TG 18:2_18:3_20:3

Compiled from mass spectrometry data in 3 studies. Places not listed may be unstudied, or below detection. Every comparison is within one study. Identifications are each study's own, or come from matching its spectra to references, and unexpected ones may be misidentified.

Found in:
- aerial parts (Arabidopsis thaliana); 1 study
- fruit (Fragaria x ananassa); 1 study
- blood plasma (Mus musculus); 1 study
- aerial parts (Oryza sativa); 1 study
- fruit (Solanum lycopersicum); 1 study
- aerial parts (Solanum melongena); 1 study